Proximity labelling around PIH1D1 in human Flp-In T-REx 293 cells under a starvation condition

PIH1D1 is an adaptor subunit of the R2TP co-chaperone complex, part of the PAQosome. PIH1D1 fused to a promiscuous biotin ligase was induced in Flp-In T-REx 293 cells under a condition the study labels starvation, and biotinylated proteins were captured on streptavidin beads and compared with a BirA-EGFP control under the same condition.

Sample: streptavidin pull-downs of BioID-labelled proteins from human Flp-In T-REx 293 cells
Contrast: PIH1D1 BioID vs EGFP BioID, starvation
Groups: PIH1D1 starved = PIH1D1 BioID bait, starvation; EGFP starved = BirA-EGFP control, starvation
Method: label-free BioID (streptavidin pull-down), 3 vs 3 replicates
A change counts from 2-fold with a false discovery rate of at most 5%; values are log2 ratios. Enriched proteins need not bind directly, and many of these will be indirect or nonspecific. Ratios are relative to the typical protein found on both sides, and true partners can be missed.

Of 2560 proteins compared, 181 were enriched.

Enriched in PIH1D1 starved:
LRCH3 (DISP complex protein LRCH3) [Q96II8]	+8.3, 3/3 agree
CCDC88A (Girdin) [Q3V6T2]	+7.8, 3/3 agree
RPAP2 (Putative RNA polymerase II subunit B1 CTD phosphatase RPAP2) [Q8IXW5]	+7.6, 3/3 agree
DNAAF10 (Dynein axonemal assembly factor 10) [Q96MX6]	+7.2, 3/3 agree
UXT (Protein UXT) [Q9UBK9]	+6.7, 3/3 agree
PIH1D1 (PIH1 domain containing 1) [M0QYF4]	+6.6, 3/3 agree
ASDURF (ASNSD1 upstream open reading frame protein) [L0R819]	+5.4, 3/3 agree
PDRG1 (p53 and DNA damage-regulated protein 1) [Q9NUG6]	+4.9, 3/3 agree
RPAP3 (RNA polymerase II-associated protein 3) [Q9H6T3]	+4.9, 3/3 agree
PFDN2 (Prefoldin subunit 2) [Q9UHV9]	+4.9, 3/3 agree
URI1 (Unconventional prefoldin RPB5 interactor 1) [O94763]	+4.7, 3/3 agree
PFDN6 (Prefoldin subunit 6) [O15212]	+4.5, 3/3 agree
RUVBL1 (RuvB-like 1) [Q9Y265]	+4.2, 3/3 agree
POLR2M (DNA-directed RNA polymerase II subunit GRINL1A) [P0CAP2]	+4.0, 3/3 agree
POLR2A (DNA-directed RNA polymerase II subunit RPB1) [P24928]	+3.9, 3/3 agree
PFDN5 (Prefoldin subunit 5) [Q99471]	+3.9, 3/3 agree
PFDN1 (Prefoldin subunit 1) [O60925]	+3.8, 3/3 agree
TRIP11 (Thyroid receptor-interacting protein 11) [Q15643]	+3.7, 3/3 agree
MIA3 (Transport and Golgi organization protein 1 homolog) [Q5JRA6]	+3.3, 3/3 agree
POLR1A (DNA-directed RNA polymerase) [B7ZKR9]	+3.3, 3/3 agree
RAP1GDS1 (Rap1 GTPase-GDP dissociation stimulator 1) [P52306]	+2.9, 3/3 agree
POLR2H (DNA-directed RNA polymerases I, II, and III subunit RPABC3) [P52434]	+2.9, 3/3 agree
DNAJA2 (DnaJ homolog subfamily A member 2) [O60884]	+2.9, 3/3 agree
POLR2E (DNA-directed RNA polymerases I, II, and III subunit RPABC1) [P19388]	+2.7, 3/3 agree
POLR2C (DNA-directed RNA polymerase II subunit RPB3) [P19387]	+2.6, 3/3 agree
ARGLU1 (Arginine and glutamate-rich protein 1) [Q9NWB6]	+2.6, 3/3 agree
NUDT19 (Acyl-coenzyme A diphosphatase NUDT19) [A8MXV4]	+2.6, 3/3 agree
POLR2B (DNA-directed RNA polymerase II subunit RPB2) [P30876]	+2.6, 3/3 agree
SEC16A (Protein transport protein Sec16A) [O15027]	+2.6, 3/3 agree
GPN1 (GPN-loop GTPase 1) [Q9HCN4]	+2.4, 3/3 agree
MGA (MAX gene-associated protein) [Q8IWI9]	+2.4, 3/3 agree
HECTD1 (E3 ubiquitin-protein ligase HECTD1) [Q9ULT8]	+2.4, 3/3 agree
YEATS2 (YEATS domain-containing protein 2) [Q9ULM3]	+2.3, 3/3 agree
DNAJA1 (DnaJ homolog subfamily A member 1) [P31689]	+2.3, 3/3 agree
CCT8 (T-complex protein 1 subunit theta) [P50990]	+2.3, 3/3 agree
POLR1B (DNA-directed RNA polymerase I subunit RPA2) [Q9H9Y6]	+2.2, 3/3 agree
YY1AP1 (YY1-associated protein 1) [Q9H869]	+2.2, 3/3 agree
EMSY (BRCA2-interacting transcriptional repressor EMSY) [Q7Z589]	+2.2, 3/3 agree
LRCH1 (Leucine-rich repeat and calponin homology domain-containing protein 1) [Q9Y2L9]	+2.1, 3/3 agree
MYH10 (Myosin-10) [P35580]	+2.1, 3/3 agree
TELO2 (Telomere length regulation protein TEL2 homolog) [Q9Y4R8]	+2.1, 3/3 agree
VBP1 (Prefoldin subunit 3) [P61758]	+2.0, 3/3 agree
BIRC6 (Dual E2 ubiquitin-conjugating enzyme/E3 ubiquitin-protein ligase BIRC6) [Q9NR09]	+2.0, 3/3 agree
WDCP (WD repeat and coiled-coil-containing protein) [Q9H6R7]	+2.0, 3/3 agree
PFAS (Phosphoribosylformylglycinamidine synthase) [O15067]	+1.9, 3/3 agree
CHD8 (Chromodomain-helicase-DNA-binding protein 8) [Q9HCK8]	+1.9, 3/3 agree
UBR5 (E3 ubiquitin-protein ligase UBR5) [O95071]	+1.9, 3/3 agree
POLR2L (DNA-directed RNA polymerases I, II, and III subunit RPABC5) [P62875]	+1.9, 3/3 agree
LIN54 (Protein lin-54 homolog) [Q6MZP7]	+1.9, 3/3 agree
TTI1 (TELO2-interacting protein 1 homolog) [O43156]	+1.8, 3/3 agree
POLR3A (DNA-directed RNA polymerase III subunit RPC1) [O14802]	+1.8, 3/3 agree
POLR2J/POLR2J3/POLR2J2 (DNA-directed RNA polymerase II subunit RPB11-a) [P52435]	+1.8, 3/3 agree
A2NX49 (Acetyl-CoA carboxylase 1)	+1.7, 3/3 agree
KANSL3 (KAT8 regulatory NSL complex subunit 3) [Q9P2N6]	+1.7, 3/3 agree
DOCK7 (Dedicator of cytokinesis protein 7) [Q96N67]	+1.7, 3/3 agree
PEAK1 (Inactive tyrosine-protein kinase PEAK1) [Q9H792]	+1.7, 3/3 agree
NUDCD3 (NudC domain-containing protein 3) [Q8IVD9]	+1.7, 3/3 agree
MIA2 (Melanoma inhibitory activity protein 2) [Q96PC5]	+1.6, 3/3 agree
NUDCD2 (NudC domain-containing protein 2) [Q8WVJ2]	+1.6, 3/3 agree
SETD1A (Histone-lysine N-methyltransferase SETD1A) [O15047]	+1.6, 3/3 agree
NFRKB (Nuclear factor related to kappa-B-binding protein) [Q6P4R8]	+1.6, 3/3 agree
SRSF1 (Serine/arginine-rich splicing factor 1) [Q07955]	+1.6, 3/3 agree
HELZ (Probable helicase with zinc finger domain) [P42694]	+1.6, 3/3 agree
CRK (Adapter molecule crk) [P46108]	+1.6, 3/3 agree
ZBTB9 (Zinc finger and BTB domain-containing protein 9) [Q96C00]	+1.5, 3/3 agree
ZDBF2 (DBF4-type zinc finger-containing protein 2) [Q9HCK1]	+1.5, 3/3 agree
LRCH2 (Leucine-rich repeat and calponin homology domain-containing protein 2) [Q5VUJ6]	+1.5, 3/3 agree
ZBTB33 (Transcriptional regulator Kaiso) [Q86T24]	+1.5, 3/3 agree
CEP152 (Centrosomal protein of 152 kDa) [O94986]	+1.4, 3/3 agree
ELP3 (Elongator complex protein 3) [Q9H9T3]	+1.4, 3/3 agree
CCP110 (Centriolar coiled-coil protein of 110 kDa) [O43303]	+1.4, 3/3 agree
SRRM2 (Serine/arginine repetitive matrix protein 2) [Q9UQ35]	+1.4, 3/3 agree
NME4 (Nucleoside diphosphate kinase, mitochondrial) [O00746]	+1.4, 3/3 agree
CEP192 (Centrosomal protein of 192 kDa) [Q8TEP8]	+1.4, 3/3 agree
SMN1 (Survival motor neuron protein) [Q16637]	+1.3, 3/3 agree
MYO5A (Unconventional myosin-Va) [Q9Y4I1]	+1.3, 3/3 agree
FIP1L1 (Pre-mRNA 3'-end-processing factor FIP1) [Q6UN15]	+1.3, 3/3 agree
PC (Pyruvate carboxylase, mitochondrial) [P11498]	+1.3, 3/3 agree
CRBN (Protein cereblon) [Q96SW2]	+1.3, 3/3 agree
IDI1 (Isopentenyl-diphosphate Delta-isomerase 1) [Q13907]	+1.3, 3/3 agree
NCOR1 (Nuclear receptor corepressor 1) [O75376]	+1.3, 3/3 agree
MCCC2 (Methylcrotonoyl-CoA carboxylase beta chain, mitochondrial) [Q9HCC0]	+1.3, 3/3 agree
PPIP5K2 (Inositol hexakisphosphate and diphosphoinositol-pentakisphosphate kinase 2) [O43314]	+1.3, 3/3 agree
ENO1 (Alpha-enolase) [P06733]	+1.3, 3/3 agree
CDIPT (CDP-diacylglycerol--inositol 3-phosphatidyltransferase) [O14735]	+1.3, 3/3 agree
H3C1/H3-4 (Histone H3.1) [P68431]	+1.2, 3/3 agree
ECD (Protein ecdysoneless homolog) [O95905]	+1.2, 3/3 agree
KMT2D (Histone-lysine N-methyltransferase 2D) [O14686]	+1.2, 3/3 agree
ITPRID2 (Protein ITPRID2) [P28290]	+1.2, 3/3 agree
SLC25A17 (Peroxisomal membrane protein PMP34) [O43808]	+1.2, 3/3 agree
H3C15 (Histone H3.2) [Q71DI3]	+1.2, 3/3 agree
SPEN (Msx2-interacting protein) [Q96T58]	+1.2, 3/3 agree
SRSF7 (Serine/arginine-rich splicing factor 7) [Q16629]	+1.2, 3/3 agree
INA (Alpha-internexin) [Q16352]	+1.2, 3/3 agree
MCCC1 (Methylcrotonoyl-CoA carboxylase subunit alpha, mitochondrial) [Q96RQ3]	+1.2, 3/3 agree
ETFB (Electron transfer flavoprotein subunit beta) [P38117]	+1.1, 3/3 agree
GARRE1 (Granule associated Rac and RHOG effector protein 1) [O15063]	+1.1, 2/2 agree
PRKD1 (Serine/threonine-protein kinase D1) [Q15139]	+1.1, 3/3 agree
DVL2 (Segment polarity protein dishevelled homolog DVL-2) [O14641]	+1.1, 3/3 agree
PCCA (Propionyl-CoA carboxylase alpha chain, mitochondrial) [P05165]	+1.1, 3/3 agree
ACACB (Acetyl-CoA carboxylase 2) [O00763]	+1.1, 3/3 agree
RPAP1 (RNA polymerase II-associated protein 1) [Q9BWH6]	+1.1, 3/3 agree
ZNF687 (Zinc finger protein 687) [Q8N1G0]	+1.1, 3/3 agree
GNL2 (Nucleolar GTP-binding protein 2) [Q13823]	+1.1, 3/3 agree
GNB2 (Guanine nucleotide-binding protein G(I)/G(S)/G(T) subunit beta-2) [P62879]	+1.1, 3/3 agree
TJP2 (Tight junction protein 2) [Q9UDY2]	+1.1, 3/3 agree
HCFC1 (Host cell factor 1) [P51610]	+1.1, 3/3 agree
CPSF4 (Cleavage and polyadenylation specificity factor subunit 4) [O95639]	+1.1, 3/3 agree
BAG2 (BAG family molecular chaperone regulator 2) [O95816]	+1.0, 3/3 agree
ELF2 (ETS-related transcription factor Elf-2) [Q15723]	+1.0, 3/3 agree
ZNF451 (E3 SUMO-protein ligase ZNF451) [Q9Y4E5]	+1.0, 3/3 agree
TAF4 (Transcription initiation factor TFIID subunit 4) [O00268]	+1.0, 3/3 agree
SENP6 (Sentrin-specific protease 6) [Q9GZR1]	+1.0, 3/3 agree
FBXW11 (F-box/WD repeat-containing protein 11) [Q9UKB1]	+1.0, 3/3 agree
EEF1D (Elongation factor 1-delta) [P29692]	+1.0, 3/3 agree
AKAP11 (A-kinase anchor protein 11) [Q9UKA4]	+1.0, 3/3 agree
DYRK1B (Dual specificity tyrosine-phosphorylation-regulated kinase 1B) [Q9Y463]	+1.0, 2/2 agree
DRG1 (Developmentally-regulated GTP-binding protein 1) [Q9Y295]	+1.0, 3/3 agree
CKB (Creatine kinase B-type) [P12277]	+1.0, 3/3 agree
ABCE1 (ATP-binding cassette sub-family E member 1) [P61221]	+1.0, 3/3 agree
H1-4/H1-3 (Histone H1.4) [P10412]	+1.0, 3/3 agree

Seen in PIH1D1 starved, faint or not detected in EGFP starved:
SNX17 (Sorting nexin-17) [Q15036]	3/3 replicates
DSCC1 (Sister chromatid cohesion protein DCC1) [Q9BVC3]	3/3 replicates
DLST (Dihydrolipoyllysine-residue succinyltransferase component of 2-oxoglutarate dehydrogenase complex, mitochondrial) [P36957]	3/3 replicates
POLR2G (DNA-directed RNA polymerase II subunit RPB7) [P62487]	3/3 replicates
CHTF8 (Chromosome transmission fidelity protein 8 homolog) [P0CG13]	3/3 replicates
LSM2 (U6 snRNA-associated Sm-like protein LSm2) [Q9Y333]	3/3 replicates
LSM1 (U6 snRNA-associated Sm-like protein LSm1) [O15116]	3/3 replicates
POLR2D (DNA-directed RNA polymerase II subunit RPB4) [O15514]	3/3 replicates
UCHL1 (Ubiquitin carboxyl-terminal hydrolase isozyme L1) [P09936]	3/3 replicates
RPL35 (Large ribosomal subunit protein uL29) [P42766]	3/3 replicates
L3MBTL2 (Lethal(3)malignant brain tumor-like protein 2) [Q969R5]	3/3 replicates
PIGK (GPI-anchor transamidase) [Q92643]	3/3 replicates
RPL29 (Large ribosomal subunit protein eL29) [P47914]	3/3 replicates
AIP (AH receptor-interacting protein) [O00170]	3/3 replicates
YTHDC1 (YTH domain-containing protein 1) [Q96MU7]	3/3 replicates
MOV10 (Helicase MOV-10) [Q9HCE1]	3/3 replicates
DENND4A (C-myc promoter-binding protein) [Q7Z401]	3/3 replicates
FAR1 (Fatty acyl-CoA reductase 1) [Q8WVX9]	3/3 replicates
SMPD4 (Sphingomyelin phosphodiesterase 4) [Q9NXE4]	3/3 replicates
OMA1 (Metalloendopeptidase OMA1, mitochondrial) [Q96E52]	3/3 replicates
ARFGEF3 (Brefeldin A-inhibited guanine nucleotide-exchange protein 3) [Q5TH69]	3/3 replicates
FH (Fumarate hydratase, mitochondrial) [P07954]	3/3 replicates
GTPBP6 (Putative GTP-binding protein 6) [O43824]	3/3 replicates
RING1 (E3 ubiquitin-protein ligase RING1) [Q06587]	3/3 replicates
BRCA2 (Breast cancer type 2 susceptibility protein) [P51587]	3/3 replicates
DOT1L (Histone-lysine N-methyltransferase, H3 lysine-79 specific) [Q8TEK3]	3/3 replicates
POLR3H (DNA-directed RNA polymerase III subunit RPC8) [Q9Y535]	3/3 replicates
OBSL1 (Obscurin-like protein 1) [O75147]	3/3 replicates
ERAL1 (GTPase Era, mitochondrial) [O75616]	3/3 replicates
RAB10 (Ras-related protein Rab-10) [P61026]	3/3 replicates
STUB1 (E3 ubiquitin-protein ligase CHIP) [Q9UNE7]	3/3 replicates
VARS2 (Valine--tRNA ligase, mitochondrial) [B7ZL25]	3/3 replicates
UTP25 (U3 small nucleolar RNA-associated protein 25 homolog) [Q68CQ4]	3/3 replicates
DXO (Decapping and exoribonuclease protein) [O77932]	3/3 replicates
IFT46 (Intraflagellar transport protein 46 homolog) [Q9NQC8]	3/3 replicates
SRSF10/SRSF12 (Serine/arginine-rich splicing factor 10) [O75494]	3/3 replicates
RLF (Zinc finger protein Rlf) [Q13129]	3/3 replicates
FOXM1 (Forkhead box protein M1) [Q08050]	3/3 replicates
TRAPPC8 (Trafficking protein particle complex subunit 8) [Q9Y2L5]	3/3 replicates
GEMIN2 (Gem-associated protein 2) [O14893]	3/3 replicates
TRIM4 (E3 ubiquitin-protein ligase TRIM4) [Q9C037]	3/3 replicates
ZNF518A (Zinc finger protein 518A) [Q6AHZ1]	3/3 replicates
NDUFA12 (NADH dehydrogenase [ubiquinone] 1 alpha subcomplex subunit 12) [Q9UI09]	3/3 replicates
EIF6 (Eukaryotic translation initiation factor 6) [P56537]	3/3 replicates
NBR1 (Next to BRCA1 gene 1 protein) [Q14596]	3/3 replicates
SNAPC1 (snRNA-activating protein complex subunit 1) [Q16533]	3/3 replicates
GON7 (EKC/KEOPS complex subunit GON7) [Q9BXV9]	3/3 replicates
MLF2 (Myeloid leukemia factor 2) [Q15773]	3/3 replicates
DCAF6 (DDB1- and CUL4-associated factor 6) [Q58WW2]	3/3 replicates
MRPL14 (Large ribosomal subunit protein uL14m) [Q6P1L8]	3/3 replicates
DOCK8 (Dedicator of cytokinesis protein 8) [Q8NF50]	3/3 replicates
E2F6 (Transcription factor E2F6) [O75461]	3/3 replicates
SAMD4B (Protein Smaug homolog 2) [Q5PRF9]	3/3 replicates
TRAPPC12 (Trafficking protein particle complex subunit 12) [Q8WVT3]	3/3 replicates
OSBPL3 (Oxysterol-binding protein-related protein 3) [Q9H4L5]	3/3 replicates
BACH1 (Transcription regulator protein BACH1) [O14867]	3/3 replicates
IMPA2 (Inositol monophosphatase 2) [O14732]	3/3 replicates
DGKZ/DGKI (Diacylglycerol kinase zeta) [Q13574]	3/3 replicates
BCL11A (BCL11 transcription factor A) [Q9H165]	3/3 replicates
INTS12 (Integrator complex subunit 12) [Q96CB8]	3/3 replicates

Enriched neighbours include PAQosome members (UXT, ASDURF, PDRG1, RPAP3, URI1, RUVBL1, PFDN2, PFDN6), canonical prefoldin subunits (PFDN1, PFDN5, VBP1), DNAAF10, RPAP2 and multiple RNA polymerase II subunits. Proximity labelling also captures proteins that are merely nearby, which may explain hits such as girdin (CCDC88A), TRIP11 or SEC16A.